Rattus norvegicus LOC100360573 (40S ribosomal protein S12)

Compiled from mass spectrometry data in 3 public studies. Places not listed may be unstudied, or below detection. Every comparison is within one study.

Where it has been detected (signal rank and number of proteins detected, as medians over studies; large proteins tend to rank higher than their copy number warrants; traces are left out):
primary hepatocytes  #200 of 2200 (1 study)
PC12 cells  #310 of 3600 (1 study)
heart primordium  #490 of 7200 (1 study)
primitive heart tube  #600 of 7100 (1 study)

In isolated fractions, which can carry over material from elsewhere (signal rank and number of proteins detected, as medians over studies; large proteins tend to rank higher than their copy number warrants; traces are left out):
primary hepatocytes, culture medium  #170 of 720 (1 study)